Title: DDX19 – RNA helicase, Gallus gallus [A0A8V0ZEN5]

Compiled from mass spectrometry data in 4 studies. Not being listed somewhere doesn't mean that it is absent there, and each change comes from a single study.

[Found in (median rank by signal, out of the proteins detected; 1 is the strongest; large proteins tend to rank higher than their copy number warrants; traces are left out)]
DT40 cells	rank 980 of 4100 (1 study)
embryonic fibroblasts	rank 830 of 2300 (1 study)
liver	rank 1600 of 5300 (1 study)
brain	rank 1800 of 6300 (1 study)

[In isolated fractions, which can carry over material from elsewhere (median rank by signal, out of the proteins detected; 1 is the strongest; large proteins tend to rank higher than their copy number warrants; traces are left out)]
DT40 cells, chromatin	rank 900 of 4200 (1 study)